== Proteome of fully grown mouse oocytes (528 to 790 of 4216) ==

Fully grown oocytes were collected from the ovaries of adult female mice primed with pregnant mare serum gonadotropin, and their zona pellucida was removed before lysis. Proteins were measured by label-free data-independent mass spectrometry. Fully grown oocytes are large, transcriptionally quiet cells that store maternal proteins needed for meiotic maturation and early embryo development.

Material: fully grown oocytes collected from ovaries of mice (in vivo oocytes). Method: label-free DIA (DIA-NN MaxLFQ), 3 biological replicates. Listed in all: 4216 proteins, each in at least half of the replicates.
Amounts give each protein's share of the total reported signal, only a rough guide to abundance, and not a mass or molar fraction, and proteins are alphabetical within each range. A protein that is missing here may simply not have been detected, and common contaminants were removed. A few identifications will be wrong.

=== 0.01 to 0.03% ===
Aars1 (Alanine--tRNA ligase, cytoplasmic) [Q8BGQ7]
Abcf3 (ATP-binding cassette sub-family F member 3) [Q8K268]
Abhd12 (Lysophosphatidylserine lipase ABHD12) [Q99LR1]
Acbd3 (Golgi resident protein GCP60) [Q8BMP6]
Acly (ATP-citrate synthase) [Q3V117]
Aco2 (Aconitate hydratase, mitochondrial) [Q99KI0]
Acp6 (Lysophosphatidic acid phosphatase type 6) [Q8BP40]
Acsl4 (Long-chain-fatty-acid--CoA ligase 4) [Q9QUJ7]
Actn1 (Alpha-actinin-1) [Q7TPR4]
Ahcyl1 (S-adenosylhomocysteine hydrolase-like protein 1) [Q80SW1]
Aimp1 (Aminoacyl tRNA synthase complex-interacting multifunctional protein 1) [P31230]
Aip (AH receptor-interacting protein) [O08915]
Akr7a2 (Aflatoxin B1 aldehyde reductase member 2) [Q8CG76]
Aldh4a1 (Delta-1-pyrroline-5-carboxylate dehydrogenase, mitochondrial) [Q8CHT0]
Aldh5a1 (Succinate-semialdehyde dehydrogenase, mitochondrial) [Q8BWF0]
Aldh6a1 (Methylmalonate-semialdehyde/malonate-semialdehyde dehydrogenase [acylating], mitochondrial) [Q9EQ20]
Ano10 (Anoctamin-10) [Q8BH79]
Ap2a1 (AP-2 complex subunit alpha-1) [P17426]
Arf6 (ADP-ribosylation factor 6) [P62331]
Arhgap1 (Rho GTPase activating protein 1) [A2AH25]
Arih1 (E3 ubiquitin-protein ligase ARIH1) [Q9Z1K5]
Arl1 (ADP-ribosylation factor-like protein 1) [P61211]
Arpc5l (Actin-related protein 2/3 complex subunit 5-like protein) [Q9D898]
Atad1 (Outer mitochondrial transmembrane helix translocase) [Q9D5T0]
Atic (Bifunctional purine biosynthesis protein ATIC) [Q9CWJ9]
Atp2a2 (Sarcoplasmic/endoplasmic reticulum calcium ATPase 2) [O55143]
Atp5pd (ATP synthase peripheral stalk subunit d, mitochondrial) [Q9DCX2]
Atp6ap2 (Renin receptor) [Q9CYN9]
AU015836 (Mitochondrial intermembrane space import and assembly protein 40) [B2RUM3]
Bcap31 (B-cell receptor-associated protein 31) [Q61335]
Calu (Calumenin) [O35887]
Camk2g (calcium/calmodulin-dependent protein kinase) [A0A2I3BQP6]
Cars1 (Cysteine--tRNA ligase, cytoplasmic) [Q9ER72]
Ccdc6 (Coiled-coil domain-containing protein 6) [D3YZP9]
Chordc1 (Cysteine and histidine-rich domain-containing protein 1) [Q9D1P4]
Clpb (Mitochondrial disaggregase) [Q60649]
Cltb (Clathrin light chain B) [Q6IRU5]
Cnn3 (Calponin-3) [Q9DAW9]
Cnot1 (CCR4-NOT transcription complex subunit 1) [Q6ZQ08]
Cnpy3 (Protein canopy homolog 3) [Q9DAU1]
Cnpy4 (Canopy FGF signaling regulator 4) [D3Z0T5]
Copb2 (Coatomer subunit beta') [O55029]
Copg2 (Coatomer subunit gamma-2) [Q9QXK3]
Cops3 (COP9 signalosome complex subunit 3) [O88543]
Copz1 (Coatomer subunit zeta-1) [P61924]
Cox4i1 (Cytochrome c oxidase subunit 4 isoform 1, mitochondrial) [P19783]
Cox7a2l (Cytochrome c oxidase subunit 7A2-like, mitochondrial) [Q61387]
Cpne3 (Copine-3) [Q8BT60]
Crip2 (Cysteine-rich protein 2) [Q9DCT8]
Crk (Adapter molecule crk) [Q64010]
Crym (Ketimine reductase mu-crystallin) [O54983]
Csad (Cysteine sulfinic acid decarboxylase) [Q9DBE0]
Cse1l (Exportin-2) [Q9ERK4]
Cstf2 (Cleavage stimulation factor subunit 2) [Q8BIQ5]
Ctps1 (CTP synthase 1) [P70698]
Cul3 (Cullin-3) [Q9JLV5]
Cyb5a (Cytochrome b5) [P56395]
Dars1 (Aspartate--tRNA ligase, cytoplasmic) [Q922B2]
Dcun1d1 (DCN1-like protein 1) [Q9QZ73]
Ddt (D-dopachrome decarboxylase) [O35215]
Diaph1 (Protein diaphanous homolog 1) [O08808]
Dipk2a (Divergent protein kinase domain 2A) [Q3USZ8]
Dlat (Dihydrolipoyllysine-residue acetyltransferase component of pyruvate dehydrogenase complex, mitochondrial) [Q8BMF4]
Dnajc13 (DnaJ heat shock protein family (Hsp40) member C13) [D4AFX7]
Dnajc9 (DnaJ homolog subfamily C member 9) [Q91WN1]
Dnm2 (Dynamin-2) [Q3TCR7]
Dtx2 (Probable E3 ubiquitin-protein ligase DTX2) [Q8R3P2]
Dynlrb1 (Dynein light chain roadblock-type 1) [P62627]
Eef2k (Eukaryotic elongation factor 2 kinase) [O08796]
Ehd4 (EH domain-containing protein 4) [Q9EQP2]
Eif1ax (Eukaryotic translation initiation factor 1A, X-chromosomal) [Q8BMJ3]
Eif2s2 (Eukaryotic translation initiation factor 2 subunit 2) [Q99L45]
Eif2s3x (Eukaryotic translation initiation factor 2 subunit 3, X-linked) [Q9Z0N1]
Eif3a (Eukaryotic translation initiation factor 3 subunit A) [P23116]
Eif3b (Eukaryotic translation initiation factor 3 subunit B) [Q8JZQ9]
Eif3c (Eukaryotic translation initiation factor 3 subunit C) [Q8R1B4]
Eif3h (Eukaryotic translation initiation factor 3 subunit H) [Q91WK2]
Eif4g1 (Eukaryotic translation initiation factor 4 gamma 1) [Q6NZJ6]
Elmod2 (ELMO domain-containing protein 2) [Q8BGF6]
Entpd6 (Ectonucleoside triphosphate diphosphohydrolase 6) [Q3U0P5]
Erlin2 (Erlin-2) [Q8BFZ9]
Ermp1 (Endoplasmic reticulum metallopeptidase 1) [Q3UVK0]
Ero1b (Endoplasmic reticulum oxidoreductase 1 beta) [A0A1Y7VJM4]
Erp29 (Endoplasmic reticulum resident protein 29) [P57759]
Esd (S-formylglutathione hydrolase) [Q9R0P3]
Esrp1 (Epithelial splicing regulatory protein 1) [Q3US41]
Etfa (Electron transfer flavoprotein subunit alpha, mitochondrial) [Q99LC5]
Etfb (Electron transfer flavoprotein subunit beta) [Q9DCW4]
Fahd2a (Oxaloacetate tautomerase Fahd2a, mitochondrial) [Q3TC72]
Fam177a1 (Protein FAM177A1) [Q8BR63]
Fbxw27 (F-box and WD-40 domain protein 27) [A0A1D5RLF0]
Fis1 (Mitochondrial fission 1 protein) [Q9CQ92]
Fubp1 (Far upstream element-binding protein 1) [A0A0G2JGW9]
Gars1 (Glycine--tRNA ligase) [Q9CZD3]
Gatd3 (Glutamine amidotransferase-like class 1 domain-containing protein 3, mitochondrial) [Q9D172]
Gmps (GMP synthase [glutamine-hydrolyzing]) [Q3THK7]
Gna11 (Guanine nucleotide-binding protein subunit alpha-11) [P21278]
Golga7 (Golgin subfamily A member 7) [Q91W53]
Gyg1 (Glycogenin-1) [Q9R062]
Gys1 (Glycogen [starch] synthase, muscle) [Q9Z1E4]
Hadh (Hydroxyacyl-coenzyme A dehydrogenase, mitochondrial) [Q61425]
Hars1 (Histidine--tRNA ligase, cytoplasmic) [Q61035]
Hdlbp (Vigilin) [Q8VDJ3]
Hectd1 (E3 ubiquitin-protein ligase) [F8WIE5]
Hikeshi (Protein Hikeshi) [Q9DD02]
Hm13 (Signal peptide peptidase) [Q9D8V0]
Hmox2 (Heme oxygenase 2) [O70252]
Hscb (Iron-sulfur cluster co-chaperone protein HscB) [Q8K3A0]
Hspa2 (Heat shock-related 70 kDa protein 2) [P17156]
Huwe1 (E3 ubiquitin-protein ligase HUWE1) [Q7TMY8]
Iars1 (Isoleucine--tRNA ligase, cytoplasmic) [Q8BU30]
Ide (Insulin-degrading enzyme) [Q9JHR7]
Idh1 (Isocitrate dehydrogenase [NADP] cytoplasmic) [O88844]
Idh3b (Isocitrate dehydrogenase [NAD] subunit, mitochondrial) [Q91VA7]
Igbp1 (Immunoglobulin-binding protein 1) [Q61249]
Impdh2 (Inosine-5'-monophosphate dehydrogenase 2) [P24547]
Kdm1b (Lysine-specific histone demethylase 1B) [Q8CIG3]
Kif2a (Kinesin-like protein KIF2A) [P28740]
Kntc1 (Kinetochore-associated protein 1) [Q8C3Y4]
Krt8 (Keratin, type II cytoskeletal 8) [P11679]
Lamb1 (Laminin subunit beta-1) [P02469]
Lancl2 (LanC-like protein 2) [Q9JJK2]
Larp4b (La-related protein 4B) [Q6A0A2]
Lcmt1 (Leucine carboxyl methyltransferase 1) [A0A0U1RNF2]
Ldhd (Probable D-lactate dehydrogenase, mitochondrial) [Q7TNG8]
Lhpp (Phospholysine phosphohistidine inorganic pyrophosphate phosphatase) [Q9D7I5]
Lman1 (Protein ERGIC-53) [Q9D0F3]
Lman2 (Vesicular integral-membrane protein VIP36) [Q9DBH5]
Lpcat1 (Lysophosphatidylcholine acyltransferase 1) [Q3TFD2]
Lyplal1 (Lysophospholipase-like protein 1) [Q3UFF7]
Manf (Mesencephalic astrocyte-derived neurotrophic factor) [Q9CXI5]
Mapre2 (Microtubule-associated protein RP/EB family member 2) [Q8R001]
Mcm3 (DNA replication licensing factor MCM3) [P25206]
Mcm5 (DNA replication licensing factor MCM5) [P49718]
Mecr (Enoyl-[acyl-carrier-protein] reductase, mitochondrial) [Q9DCS3]
Mfge8 (Lactadherin) [P21956]
Mien1 (Migration and invasion enhancer 1) [Q9CQ86]
Mpst (3-mercaptopyruvate sulfurtransferase) [Q99J99]
Mthfd1l (Monofunctional C1-tetrahydrofolate synthase, mitochondrial) [Q3V3R1]
Mtus1 (Microtubule-associated tumor suppressor 1 homolog) [Q5HZI1]
Myh11 (Myosin-11) [A0A338P6K2]
Myo6 (Unconventional myosin-VI) [Q64331]
Naa10 (N-alpha-acetyltransferase 10) [Q9QY36]
Naa16 (N-alpha-acetyltransferase 16, NatA auxiliary subunit) [Q9DBB4]
Naa50 (N-alpha-acetyltransferase 50) [Q6PGB6]
Nadk2 (NAD kinase 2, mitochondrial) [Q8C5H8]
Nans (N-acetylneuraminate-9-phosphate synthase) [Q99J77]
Nap1l1 (Nucleosome assembly protein 1-like 1) [P28656]
Napa (Alpha-soluble NSF attachment protein) [Q9DB05]
Nars1 (Asparagine--tRNA ligase, cytoplasmic) [Q8BP47]
Nasp (Nuclear autoantigenic sperm protein) [Q99MD9]
Naxd (ATP-dependent (S)-NAD(P)H-hydrate dehydratase) [Q9CZ42]
Ndufab1 (Acyl carrier protein, mitochondrial) [Q9CR21]
Ndufs7 (NADH dehydrogenase [ubiquinone] iron-sulfur protein 7, mitochondrial) [Q9DC70]
Ndufv2 (NADH dehydrogenase [ubiquinone] flavoprotein 2, mitochondrial) [Q9D6J6]
Nedd8 (Ubiquitin-like protein NEDD8) [P29595]
Ngly1 (Peptide-N(4)-(N-acetyl-beta-glucosaminyl)asparagine amidase) [Q9JI78]
Nlrp4a (NACHT, LRR and PYD domains-containing protein 4A) [Q8BU40]
Nrbp1 (Nuclear receptor-binding protein) [Q99J45]
Oga (Protein O-GlcNAcase) [Q9EQQ9]
Oog4 (Oog4 protein) [Q4G0C7]
Opa1 (Dynamin-like GTPase OPA1, mitochondrial) [P58281]
Osbpl8 (Oxysterol-binding protein-related protein 8) [B9EJ86]
Pa2g4 (Proliferation-associated protein 2G4) [P50580]
Pacsin2 (Protein kinase C and casein kinase substrate in neurons protein 2) [Q9WVE8]
Pak1 (non-specific serine/threonine protein kinase) [G5E884]
Pank2 (Pantothenate kinase 2, mitochondrial) [Q7M753]
Pccb (Propionyl-CoA carboxylase beta chain, mitochondrial) [Q99MN9]
Pdhb (Pyruvate dehydrogenase E1 component subunit beta, mitochondrial) [Q9D051]
Pdlim2 (PDZ and LIM domain protein 2) [Q8R1G6]
Pdxdc1 (Pyridoxal-dependent decarboxylase domain-containing protein 1) [Q99K01]
Pdxp (Chronophin) [P60487]
Pex11b (Peroxisomal membrane protein 11B) [Q9Z210]
Pex14 (Peroxisomal membrane protein PEX14) [Q9R0A0]
Pfdn1 (Prefoldin subunit 1) [Q9CWM4]
Pfn2 (Profilin-2) [Q9JJV2]
Pgam5 (Serine/threonine-protein phosphatase PGAM5, mitochondrial) [Q8BX10]
Pgls (6-phosphogluconolactonase) [Q9CQ60]
Pigk (GPI-anchor transamidase) [Q9CXY9]
Pigu (GPI-anchor transamidase component PIGU) [Q8K358]
Pin4 (Peptidyl-prolyl cis-trans isomerase NIMA-interacting 4) [Q9CWW6]
Pitpna (Phosphatidylinositol transfer protein alpha isoform) [P53810]
Ppil1 (Peptidyl-prolyl cis-trans isomerase-like 1) [Q9D0W5]
Ppp1cc (Serine/threonine-protein phosphatase PP1-gamma catalytic subunit) [P63087]
Ppp2r5d (Serine/threonine-protein phosphatase 2A 56 kDa regulatory subunit) [Q7TNL5]
Ppp5c (Serine/threonine-protein phosphatase 5) [Q60676]
Pramel29 (PRAME like 29) [A2A958]
Prpf8 (Pre-mRNA-processing-splicing factor 8) [Q99PV0]
Psap (Prosaposin) [Q61207]
Psmb4 (Proteasome subunit beta type-4) [P99026]
Psmc4 (26S proteasome regulatory subunit 6B) [P54775]
Psmd1 (26S proteasome non-ATPase regulatory subunit 1) [Q3TXS7]
Psmd3 (26S proteasome non-ATPase regulatory subunit 3) [P14685]
Psmf1 (Proteasome inhibitor PI31 subunit) [Q8BHL8]
Ptpa (Serine/threonine-protein phosphatase 2A activator) [P58389]
Rab10 (Ras-related protein Rab-10) [P61027]
Rab18 (Ras-related protein Rab-18) [P35293]
Rab22a (Ras-related protein Rab-22A) [P35285]
Rab5c (Ras-related protein Rab-5C) [P35278]
Rab6a (Ras-related protein Rab-6A) [P35279]
Rad23b (UV excision repair protein RAD23 homolog B) [P54728]
Rap1gds1 (Rap1 GTPase-GDP dissociation stimulator 1) [E9Q912]
Rdh11 (Retinol dehydrogenase 11) [Q9QYF1]
Reep5 (Receptor expression-enhancing protein) [G3X8R0]
Relch (RAB11-binding protein RELCH) [G3X9J4]
Rhot1 (Mitochondrial Rho GTPase 1) [Q8BG51]
Rhot2 (Mitochondrial Rho GTPase 2) [Q8JZN7]
Rpl13 (Large ribosomal subunit protein eL13) [P47963]
Rpl23 (Large ribosomal subunit protein uL14) [P62830]
Rpl32 (Large ribosomal subunit protein eL32) [P62911]
Rpl4 (Large ribosomal subunit protein uL4) [Q9D8E6]
Rpl6 (Large ribosomal subunit protein eL6) [P47911]
Rpl9 (Large ribosomal subunit protein uL6) [P51410]
Rps14 (Small ribosomal subunit protein uS11) [P62264]
Rps2 (Small ribosomal subunit protein uS5) [P25444]
Rtcb (RNA-splicing ligase RtcB homolog) [Q99LF4]
RTRAF (RNA transcription, translation and transport factor protein) [Q9CQE8]
Sar1b (Small COPII coat GTPase SAR1B) [Q9CQC9]
Sart3 (Spliceosome associated factor 3, U4/U6 recycling protein) [Q9JLI8]
Sec13 (Protein SEC13 homolog) [Q9D1M0]
Sec23a (Protein transport protein Sec23A) [Q01405]
Sf3b3 (Splicing factor 3B subunit 3) [Q921M3]
Sgta (Small glutamine-rich tetratricopeptide repeat-containing protein alpha) [Q8BJU0]
Sh3kbp1 (SH3 domain-containing kinase-binding protein 1) [Q8R550]
Sil1 (Nucleotide exchange factor SIL1) [Q9EPK6]
Slc11a2 (Natural resistance-associated macrophage protein 2) [P49282]
Slc25a35 (Solute carrier family 25 member 35) [Q5SWT3]
Slc30a3 (Probable proton-coupled zinc antiporter SLC30A3) [P97441]
Slc35a4 [A0A087WQH8]
Slc3a2 (Amino acid transporter heavy chain SLC3A2) [P10852]
Slc7a6os (Probable RNA polymerase II nuclear localization protein SLC7A6OS) [Q7TPE5]
Sod2 (Superoxide dismutase [Mn], mitochondrial) [P09671]
Spcs3 (Signal peptidase complex subunit 3) [Q6ZWQ7]
Stip1 (Stress-induced-phosphoprotein 1) [Q60864]
Stom (Stomatin) [P54116]
Stoml2 (Stomatin-like protein 2, mitochondrial) [Q99JB2]
Strap (Serine-threonine kinase receptor-associated protein) [Q9Z1Z2]
Stub1 (E3 ubiquitin-protein ligase CHIP) [A0A494BBI6]
Supt16h (FACT complex subunit SPT16) [Q920B9]
Syncrip (Heterogeneous nuclear ribonucleoprotein Q) [Q7TMK9]
Sypl1 (Synaptophysin-like protein 1) [O09117]
Tardbp (TAR DNA-binding protein 43) [Q921F2]
Tbcd (Tubulin-specific chaperone D) [Q8BYA0]
Tfrc (Transferrin receptor protein 1) [Q62351]
Timm50 (Mitochondrial import inner membrane translocase subunit TIM50) [Q9D880]
Timm9 (Mitochondrial import inner membrane translocase subunit Tim9) [Q9WV98]
Tpm1 (Tropomyosin 1, alpha) [E9Q456]
Tpmt (Thiopurine S-methyltransferase) [O55060]
Trim28 (Transcription intermediary factor 1-beta) [Q62318]
Ttc5 (Tetratricopeptide repeat protein 5) [Q99LG4]
Txnrd1 (Thioredoxin reductase 1, cytoplasmic) [Q9JMH6]
Uba2 (SUMO-activating enzyme subunit 2) [Q9Z1F9]
Uchl1 (Ubiquitin carboxyl-terminal hydrolase isozyme L1) [Q9R0P9]
Vcl (Vinculin) [Q64727]
Vma22 (Vacuolar ATPase assembly protein VMA22) [Q8VE99]
Wdr11 (WD repeat-containing protein 11) [G5E8J3]
Wdr5 (WD repeat domain 5) [F6Q3W0]
Xpo7 (Exportin-7) [Q9EPK7]
Xrcc5 (X-ray repair cross-complementing protein 5) [P27641]
Xrcc6 (X-ray repair cross-complementing protein 6) [P23475]
Ybx3 (Y-box-binding protein 3) [Q9JKB3]
Ywhah (14-3-3 protein eta) [P68510]
Zzef1 (Zinc finger, ZZ-type with EF hand domain 1) [A0A140LJ04]